# Translocating chain-associated membrane protein 1 (Tram1), Rattus norvegicus

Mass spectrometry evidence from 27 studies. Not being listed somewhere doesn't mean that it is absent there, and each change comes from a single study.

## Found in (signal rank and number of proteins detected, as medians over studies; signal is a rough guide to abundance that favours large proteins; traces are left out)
• submandibular gland: rank 140 of 4700 (1 study)
• INS-1E cells: rank 670 of 10000 (1 study)
• biotube graft: rank 590 of 1600 (1 study)
• prostate: rank 1300 of 3900 (1 study)
• cultured neuronal cells: rank 1800 of 6300 (1 study)
• primary hepatocytes: rank 1100 of 2200 (1 study)
• INS-1 832/13 cells: rank 1400 of 3200 (1 study)
• NR8383 cells: rank 2200 of 6000 (1 study)
• liver: rank 1800 of 3600 (6 studies, 890 to 2400)
• spinal cord: rank 2100 of 3900 (2 studies, 2100 to 2200)
• atrial cardiomyocytes: rank 2300 of 4400 (1 study)
• RCS cells: rank 2100 of 3400 (1 study)
• glomerulus: rank 3400 of 6200 (1 study)
• INS-1 cells: rank 3300 of 5000 (1 study)
• kidney tubules: rank 3700 of 5900 (1 study)
• hippocampus: rank 4700 of 7300 (2 studies, 3300 to 6000)
• heart primordium: rank 4800 of 7200 (1 study)
• primitive heart tube: rank 4800 of 7100 (1 study)

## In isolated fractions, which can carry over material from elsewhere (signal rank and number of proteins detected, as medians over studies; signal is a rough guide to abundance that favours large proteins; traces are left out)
• INS-1E cells, membranes: rank 210 of 9300 (1 study)
• INS-1E cells, nucleus: rank 1300 of 9300 (1 study)
• liver, microsomes: rank 1400 of 5400 (1 study)

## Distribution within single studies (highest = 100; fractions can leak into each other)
• fractions of INS-1E cells: membranes 100, whole 28, nucleus 18, cytoplasm 1

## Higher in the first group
• hearts of young Sprague-Dawley rats, males and females pooled; doxorubicin vs saline: 1.6-fold (n=6)
• neonatal rat ventricular myocytes in culture; Tbx18 transduction vs GFP transduction: 1.5-fold (n=5)

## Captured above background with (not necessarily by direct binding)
• streptavidin pull-downs of pacSph-labelled sphingolipid-protein complexes from Sgpl1-knockout rat Ins1E cells; UV crosslinking vs no UV, after pacSph labelling: 3.8-fold (n=4, technical repeats)

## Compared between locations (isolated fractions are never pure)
• Rattus norvegicus INS-1E cells; cytoplasm vs total lysate: 44-fold lower (n=3)
• Rattus norvegicus INS-1E cells; membrane fraction vs total lysate: 3-fold higher (n=3)
• Rattus norvegicus INS-1E cells; nucleus vs total lysate: 1.6-fold lower (n=3)